Title: TG 14:0_35:1

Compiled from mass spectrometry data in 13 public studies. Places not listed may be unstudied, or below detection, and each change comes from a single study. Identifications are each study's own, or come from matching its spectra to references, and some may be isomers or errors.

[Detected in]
blood plasma (Homo sapiens) [4 studies]
blood serum (Bos taurus) [1 study]
blood serum (Homo sapiens) [1 study]
adipose stem cells (Homo sapiens) [1 study]
umbilical cord blood plasma (Homo sapiens) [1 study]
MCF-7 cells (Homo sapiens) [1 study]
T-47D cells (Homo sapiens) [1 study]
A549 cells (Homo sapiens) [1 study]
bone marrow-derived macrophages (Mus musculus) [1 study]
blood plasma (Mus musculus) [1 study]
liver (Mus musculus) [1 study]

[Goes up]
long-chain triglyceride ketogenic diet vs control diet [plasma of mice bearing A375 human melanoma xenografts]: 4x (n=11)
LCT-MCT ketogenic diet vs control diet [plasma of mice bearing A375 human melanoma xenografts]: 3x (n=10)
long-chain triglyceride ketogenic diet vs control diet [plasma of mice bearing WM3000 human melanoma xenografts]: 4.2x (n=12)
LCT-MCT ketogenic diet vs control diet [plasma of mice bearing WM3000 human melanoma xenografts]: 3.9x (n=12); this study has 2 more such comparisons
acetylated LDL preload vs untreated [bone marrow-derived macrophages from male C57BL/6J mice]: 5.1x (n=4)
TLR2 ligand (48 h) vs untreated [bone marrow-derived macrophages from male C57BL/6J mice]: 3.4x (n=4)
TLR3 ligand (48 h) vs untreated [bone marrow-derived macrophages from male C57BL/6J mice]: 25x (n=4)
TLR4 ligand (48 h) vs untreated [bone marrow-derived macrophages from male C57BL/6J mice]: 40x (n=4); this study has 7 more such comparisons
TLR2 ligand (24 h) vs untreated [bone marrow-derived macrophages differentiated in culture from C57BL/6J mice]: 1.5x (n=4)
TLR3 ligand (24 h) vs untreated [bone marrow-derived macrophages differentiated in culture from C57BL/6J mice]: 3.2x (n=4)
TLR4 ligand (24 h) vs untreated [bone marrow-derived macrophages differentiated in culture from C57BL/6J mice]: 2.5x (n=4)
TLR2 ligand (48 h) vs untreated [bone marrow-derived macrophages differentiated in culture from C57BL/6J mice]: 7.8x (n=4); this study has 4 more such comparisons
TLR2 ligand (48 h) vs untreated, wild type [bone marrow-derived macrophages from C57BL/6J mice]: quantified only in WT TLR2 (n=4)
TLR2 ligand (48 h) vs untreated, TRIF knockout [bone marrow-derived macrophages from C57BL/6J mice]: quantified only in TRIFKO TLR2 (n=4)
TLR2 ligand (48 h) vs untreated [bone marrow-derived macrophages from C57BL/6J mice]: 11x (n=4)
TLR3 ligand (48 h) vs untreated [bone marrow-derived macrophages from C57BL/6J mice]: 45x (n=4)
TLR4 ligand (48 h) vs untreated [bone marrow-derived macrophages from C57BL/6J mice]: 42x (n=4)
TLR7 ligand (48 h) vs untreated [bone marrow-derived macrophages from C57BL/6J mice]: 54x (n=4); this study has 2 more such comparisons
interferon-beta vs untreated [bone marrow-derived macrophages from C57BL/6J mice, wild-type]: 2.4x (n=4)
interferon-gamma vs untreated [bone marrow-derived macrophages from C57BL/6J mice, wild-type]: 5.2x (n=4)
TLR3 ligand vs untreated [bone marrow-derived macrophages from C57BL/6J mice, wild-type]: 16x (n=4)
TLR4 ligand vs untreated [bone marrow-derived macrophages from C57BL/6J mice, wild-type]: 19x (n=4); this study has 4 more such comparisons
giredestrant plus palbociclib (7 days) vs DMSO [human MCF-7 breast cancer cells]: 2.5x (n=4)

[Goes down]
giredestrant plus palbociclib (7 days) vs DMSO [human T-47D breast cancer cells]: 2.2x (n=4)